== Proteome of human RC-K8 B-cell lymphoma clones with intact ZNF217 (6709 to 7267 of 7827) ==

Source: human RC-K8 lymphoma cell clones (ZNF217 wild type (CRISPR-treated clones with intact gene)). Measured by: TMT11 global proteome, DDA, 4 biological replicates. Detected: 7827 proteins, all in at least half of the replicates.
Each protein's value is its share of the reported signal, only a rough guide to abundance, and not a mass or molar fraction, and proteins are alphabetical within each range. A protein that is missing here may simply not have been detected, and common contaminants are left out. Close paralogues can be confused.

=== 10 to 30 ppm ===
Gene	Protein id
ANK3	Q12955
ANKRD10	Q9NXR5
AP1S1	P61966
ASPHD2	Q6ICH7
ATP11A	P98196
BANP	Q8N9N5
BARGIN	Q6ZT62
BCAS4	Q8TDM0
BLOC1S6	Q9UL45
CDC45	O75419
CENPI	Q92674
DDX19B	Q9UMR2
DEGS1	O15121
DENND1B	Q6P3S1
DPH7	Q9BTV6
DYNLT2B	Q8WW35
E2F8	A0AVK6
GGCX	P38435
GSKIP	Q9P0R6
IGSF9	Q9P2J2
KAT5	Q92993
KLHL18	O94889
KLHL36	Q8N4N3
LAGE3	Q14657
LPCAT4	Q643R3
LRRC14	Q15048
LRRC42	Q9Y546
MAPK9	P45984
MLLT11	Q13015
MPC1	Q9Y5U8
MSANTD2	Q6P1R3
MTMR8	Q96EF0
NABP1	Q96AH0
NABP2	Q9BQ15
NADK	O95544
NDFIP2	Q9NV92
NRCAM	Q92823
PANK3	Q9H999
PCTP	Q9UKL6
PPP1R3D	O95685
PPP2R5B	Q15173
PTPMT1	Q8WUK0
RAD54B	Q9Y620
RANGRF	Q9HD47
RCSD1	Q6JBY9
RGP1	Q92546
RNF146	Q9NTX7
RNF216	Q9NWF9
RNF7	Q9UBF6
RNFT1	Q5M7Z0
RPS4Y1	P22090
SH3D21	A4FU49
SLC23A2	Q9UGH3
SLC26A6	Q9BXS9
SLC35E1	Q96K37
SLF1	Q9BQI6
SOBP	A7XYQ1
STK35	Q8TDR2
STXBP1	P61764
TAX1BP3	O14907
TEAD1	P28347
TMEM41A	Q96HV5
TMEM72	A0PK05
TSPYL2	Q9H2G4
TTC21B	Q7Z4L5
UQCC3	Q6UW78
WWP1	Q9H0M0
ZBTB48	P10074
ZNRF2	Q8NHG8

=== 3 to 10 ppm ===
Gene name	Accession
ABHD13	Q7L211
ABITRAM	Q9NX38
ADA2	Q9NZK5
ADAM22	Q9P0K1
ADAM8	P78325
ADCY7	P51828
AGPAT1	Q99943
AHI1	Q8N157
AIFM2	Q9BRQ8
AKIRIN2	Q53H80
ALDH1L1	O75891
ALG13	Q9NP73
ALOX5AP	P20292
ALPK1	Q96QP1
AMER2	Q8N7J2
AMOTL1	Q8IY63
AMZ2	Q86W34
ANKRD36C	Q5JPF3
ANKRD40	Q6AI12
AP1AR	Q63HQ0
AP2S1	P53680
APBA3	O96018
APBB2	Q92870
APEX2	Q9UBZ4
ARHGAP23	Q9P227
ARHGAP31	Q2M1Z3
ARID5A	Q03989
ARID5B	Q14865
ARL6IP6	Q8N6S5
ARSA	P15289
ASB3	Q9Y575
ATAT1	Q5SQI0
ATF1	P18846
ATG10	Q9H0Y0
ATG14	Q6ZNE5
ATG9A	Q7Z3C6
ATP23	Q9Y6H3
ATP6V0C	P27449
ATP9B	O43861
B4GALT5	O43286
B4GAT1	O43505
BACH1	O14867
BANK1	Q8NDB2
BCL7C	Q8WUZ0
BEND4	Q6ZU67
BICRAL	Q6AI39
BTBD1	Q9H0C5
C12orf60	Q5U649
C14orf93	Q9H972
C1D	Q13901
C1orf43	Q9BWL3
C2orf76	Q3KRA6
C6orf120	Q7Z4R8
CACNA1S	Q13698
CACUL1	Q86Y37
CBFA2T3	O75081
CBY2	Q8NA61
CCDC66	A2RUB6
CCDC77	Q9BR77
CCR7	P32248
CDC6	Q99741
CDCA4	Q9BXL8
CDCA7	Q9BWT1
CDK16	Q00536
CDKN2AIPNL	Q96HQ2
CDT1	Q9H211
CEBPG	P53567
CENPB	P07199
CENPN	Q96H22
CENPS	Q8N2Z9
CEP128	Q6ZU80
CEP20	Q96NB1
CEP83	Q9Y592
CERS6	Q6ZMG9
CHKA	P35790
CHN1	P15882
CHPF2	Q9P2E5
CHTF8	P0CG13
CMTM3	Q96MX0
CMTM6	Q9NX76
COL1A1	P02452
COMMD2	Q86X83
COMMD3	Q9UBI1
CRAMP1	Q96RY5
CRAT	P43155
CSRP2	Q16527
CTC1	Q2NKJ3
CTNNB1	P35222
CTTNBP2NL	Q9P2B4
CXCR5	P32302
CYBB	P04839
CYFIP1	Q7L576
DAD1	P61803
DALRD3	Q5D0E6
DAZAP2	Q15038
DCAF10	Q5QP82
DCLRE1C	Q96SD1
DENND2C	Q68D51
DEPDC1B	Q8WUY9
DGCR6L/DGCR6	Q9BY27
DHX40	Q8IX18
DNAJC14	Q6Y2X3
DNAJC30	Q96LL9
DNAL1	Q4LDG9
DNLZ	Q5SXM8
DPM3	Q9P2X0
DPP4	P27487
DTD2	Q96FN9
DTNB	O60941
DTX1	Q86Y01
DUSP16	Q9BY84
DUSP2	Q05923
DVL1/DVL1P1	O14640
DYNC2I2	Q96EX3
E2F7	Q96AV8
EAF2	Q96CJ1
EDEM2	Q9BV94
EEF1AKMT1	Q8WVE0
EEF1AKMT2	Q5JPI9
ELFN1	P0C7U0
ELOVL5	Q9NYP7
EME1	Q96AY2
EMP3	P54852
ENDOV	Q8N8Q3
EPB41L2	O43491
ETFRF1	Q6IPR1
ETV6	P41212
FAAP20	Q6NZ36
FADS3	Q9Y5Q0
FAIM	Q9NVQ4
FAM117B	Q6P1L5
FAM168A	Q92567
FAM53C	Q9NYF3
FAM83G	A6ND36
FANCE	Q9HB96
FANCG	O15287
FBF1	Q8TES7
FBH1	Q8NFZ0
FBXL19	Q6PCT2
FBXO28	Q9NVF7
FBXO9	Q9UK97
FBXW9	Q5XUX1
FERRY3	Q9NQ89
FHIP1B	Q8N612
FHIT	P49789
FHL3	Q13643
FLCN	Q8NFG4
FLYWCH1	Q4VC44
FPGT/TNNI3K	O14772
FUCA2	Q9BTY2
FZR1	Q9UM11
GAB2	Q9UQC2
GALT	P07902
GDPGP1	Q6ZNW5
GFI1	Q99684
GINM1	Q9NU53
GLI4	P10075
GLRX2	Q9NS18
GNAZ	P19086
GNB5	O14775
GOLT1B	Q9Y3E0
GPR89A/GPR89B	B7ZAQ6
GPS2	Q13227
GPSM3	Q9Y4H4
GRAMD2B	Q96HH9
GYPC	P04921
H7C417	H7C417
HDDC3	Q8N4P3
HELB	Q8NG08
HELQ	Q8TDG4
HPS1	Q92902
HSD17B11	Q8NBQ5
HSP90AB2P	Q58FF8
HYCC2	Q8IXS8
ICMT	O60725
IFI44	Q8TCB0
IL18R1	Q13478
INHBE	P58166
IPP	Q9Y573
ITGAV	P06756
ITGB1BP1	O14713
ITPRIP	Q8IWB1
ITSN1	Q15811
JADE1	Q6IE81
JPH3/JPH2	Q8WXH2
JRKL	Q9Y4A0
KATNBL1	Q9H079
KIAA1210	Q9ULL0
KIAA1586	Q9HCI6
KIAA1958	Q8N8K9
KLHDC10	Q6PID8
KLHDC2	Q9Y2U9
KLHL22	Q53GT1
KLHL6	Q8WZ60
KMT5B	Q4FZB7
KREMEN2	Q8NCW0
LACC1	Q8IV20
LAMTOR1	Q6IAA8
LIMCH1	Q9UPQ0
LLGL2	Q6P1M3
LRP1	Q07954
LRP10	Q7Z4F1
LRRC1	Q9BTT6
LZTR1	Q8N653
MACC1	Q6ZN28
MAFK	O60675
MANEA	Q5SRI9
MAP2K5	Q13163
MAP3K11	Q16584
MAP3K5	Q99683
MARK4	Q96L34
MAST3	O60307
MBD6	Q96DN6
MBNL2	Q5VZF2
MCFD2	Q8NI22
MCOLN1	Q9GZU1
MCUR1	Q96AQ8
MEGF9	Q9H1U4
METTL21A	Q8WXB1
MFSD6	Q6ZSS7
MGRN1	O60291
MGST3	O14880
MIB2	Q96AX9
MLKL	Q8NB16
MLX	Q9UH92
MRFAP1	Q9Y605
MRPS24	Q96EL2
MSANTD4	Q8NCY6
MSRB1	Q9NZV6
MSRB3	Q8IXL7
MTMR9	Q96QG7
MTRES1	Q9P0P8
MVB12A	Q96EY5
MYB	P10242
MYH1/MYH8/MYH4/…	P12882
MYLK	Q15746
MYO15B	Q96JP2
NAA80	Q93015
NDEL1	Q9GZM8
NDUFAF6	Q330K2
NDUFAF8	A1L188
NDUFB2	O95178
NEIL3	Q8TAT5
NEU1	Q99519
NHERF2	Q15599
NHSL1	Q5SYE7
NIPA2	Q8N8Q9
NLRP1	Q9C000
NOL3	O60936
NOL4L	A0A087X0N3
NPIPB3/NPIPB5	Q92617
NQO2	P16083
NR1H2	P55055
NR2C2AP	Q86WQ0
NR2F1	P10589
NRM	Q8IXM6
NTAN1	Q96AB6
OAS1	P00973
OASL	Q15646
OPTN	Q96CV9
OXR1	Q8N573
PAFAH2	Q99487
PANK1	Q8TE04
PARP8	Q8N3A8
PCMTD2	Q9NV79
PDE7A	Q13946
PDE9A	O76083
PDK2	Q15119
PEF1	Q9UBV8
PEG10	Q86TG7
PELI1	Q96FA3
PER1	O15534
PEX10	O60683
PGK2	P07205
PGPEP1	Q9NXJ5
PHAF1	Q9BSU1
PHC2	Q8IXK0
PHLDA3	Q9Y5J5
PICK1	Q9NRD5
PIGA	P37287
PIGB	Q92521
PIP4P2	Q8N4L2
PJA1	Q8NG27
PKMYT1	Q99640
PKNOX1	P55347
PLEKHB2	Q96CS7
PLEKHF1	Q96S99
PLP2	Q04941
PLPP6	Q8IY26
PNPLA2	Q96AD5
POLR3K	Q9Y2Y1
POMK	Q9H5K3
PORCN	Q9H237
POU2AF1	Q16633
PRKX/PRKY	P51817
PROSER3	A0A2R8Y8D9
PRR5	P85299
PSEN1	P49768
PTAR1	Q7Z6K3
PTDSS2	Q9BVG9
PTPN9	P43378
PTPRCAP	Q14761
PXK	Q7Z7A4
QNG1	Q5T6V5
RAB4A	P20338
RADX	Q6NSI4
RAPGEF2	Q9Y4G8
RASGRP1	O95267
RASSF3	Q86WH2
RBM4B	Q9BQ04
RCAN1	P53805
RETREG1	Q9H6L5
REXO5	Q96IC2
RFK	Q969G6
RFT1	Q96AA3
RGL3	Q3MIN7
RGS19	P49795
RGS3	P49796
RIC1	Q4ADV7
RILPL1	Q5EBL4
RIT1	Q92963
RNF170	Q96K19
RPAIN	Q86UA6
RRAGA/RRAGB	Q7L523
RUNDC1	Q96C34
S1PR2	O95136
SAMD4B	Q5PRF9
SC5D	O75845
SCAMP5	Q8TAC9
SCNM1	Q9BWG6
SCPEP1	Q9HB40
SEC22A	Q96IW7
SELL	P14151
SEMA4B	Q9NPR2
SERAC1	Q96JX3
SERPINB2	P05120
SFI1	A8K8P3
SFR1	Q86XK3
SFT2D3	Q587I9
SGK3	Q96BR1
SGPP2	Q8IWX5
SGSM3	Q96HU1
SH3BP5	O60239
SIK2	Q9H0K1
SIX5	Q8N196
SLC12A6	Q9UHW9
SLC16A1	P53985
SLC25A33	Q9BSK2
SLC25A40	Q8TBP6
SLC25A42	Q86VD7
SLC35A2	P78381
SLC35A5	Q9BS91
SLC35F2	Q8IXU6
SLC35F6	Q8N357
SLC38A1	Q9H2H9
SLC38A9	Q8NBW4
SLC39A7	Q92504
SLC43A1	O75387
SLC6A6	P31641
SLC9A1	P19634
SLC9A6	Q92581
SLCO4A1	Q96BD0
SMPDL3A	Q92484
SMYD2	Q9NRG4
SNRK	Q9NRH2
SNX24	Q9Y343
SOS2	Q07890
SPATS2L	Q9NUQ6
SPIDR	Q14159
SPPL2B	Q8TCT7
SPRED2	Q7Z698
SREBF1	P36956
SRXN1	Q9BYN0
SS18	Q15532
SSH1	Q8WYL5
SSR3	Q9UNL2
ST6GALNAC4	Q9H4F1
STARD3	Q14849
STARD3NL	O95772
STARD5	Q9NSY2
STK17A	Q9UEE5
SUMO3	P55854
SUPT7L	O94864
SYDE2	Q5VT97
SYTL3	Q4VX76
TADA2B	Q86TJ2
TBC1D7	Q9P0N9
TBRG1	Q3YBR2
TECPR2	O15040
TEX9	Q8N6V9
TFPT	P0C1Z6
TGDS	O95455
THUMPD2	Q9BTF0
TIAM2	Q8IVF5
TICAM1	Q8IUC6
TIMM21	Q9BVV7
TLNRD1	Q9H1K6
TMCO6	Q96DC7
TMEM123	Q8N131
TMEM131	Q92545
TMEM134	Q9H6X4
TMEM154	Q6P9G4
TMEM161A	Q9NX61
TMEM179B	Q7Z7N9
TMEM181	Q9P2C4
TMEM184C	Q9NVA4
TMEM259	Q4ZIN3
TMEM38B	Q9NVV0
TMEM41B	Q5BJD5
TMEM65	Q6PI78
TNC	P24821
TNFRSF18	Q9Y5U5
TP53I11	E9PIK4
TRAF3IP1	Q8TDR0
TRAPPC2L	Q9UL33
TRIM37	O94972
TRIM62	Q9BVG3
TRMO	Q9BU70
TRPC4AP	Q8TEL6
TSHZ1	Q6ZSZ6
TSTD2	Q5T7W7
TTBK2	Q6IQ55
TTL	Q8NG68
TXNIP	Q9H3M7
TXNL4B	Q9NX01
UBA52	P62987
UBE2D1/UBE2D4	P51668
UBOX5	O94941
UGT8	Q16880
UMAD1	C9J7I0
USP33	Q8TEY7
USP45	Q70EL2
UST	Q9Y2C2
UXS1	Q8NBZ7
VKORC1	Q9BQB6
VMP1	Q96GC9
VOPP1	Q96AW1
VPS54	Q9P1Q0
WDR25	Q64LD2
WDR45B	Q5MNZ6
WDR53	Q7Z5U6
WDSUB1	Q8N9V3
WNT10A	Q9GZT5
XYLT2	Q9H1B5
YIPF1	Q9Y548
YPEL5	P62699
ZBTB44	Q8NCP5
ZBTB46	Q86UZ6
ZBTB7B	O15156
ZC3H12C	Q9C0D7
ZC3H6	P61129
ZCCHC24	Q8N2G6
ZDHHC17	Q8IUH5
ZDHHC18	Q9NUE0
ZDHHC4	Q9NPG8
ZFHX3	Q15911
ZFP1	Q6P2D0
ZFP90	Q8TF47
ZMIZ2	Q8NF64
ZMYM6	O95789
ZNF100	Q8IYN0
ZNF121	P58317
ZNF174	Q15697
ZNF189	O75820
ZNF219	Q9P2Y4
ZNF264	O43296
ZNF354B/ZNF354A	Q96LW1
ZNF385A	Q96PM9
ZNF431	Q8TF32
ZNF490	Q9ULM2
ZNF496	Q96IT1
ZNF506	Q5JVG8
ZNF562/ZNF561	Q6V9R5
ZNF597	Q96LX8
ZNF628	Q5EBL2
ZNF664	Q8N3J9
ZNF689	Q96CS4
ZNF70	Q9UC06
ZNF711	Q9Y462
ZNF724	A8MTY0
ZNF771	Q7L3S4
ZNF777	Q9ULD5
ZNF780A/ZNF780B	O75290
ZNF791	Q3KP31
ZNF91	Q05481
ZNF93	P35789
ZNG1B	Q8IUF1
ZSCAN25	Q6NSZ9
ZSWIM9	Q86XI8
ZXDC	Q2QGD7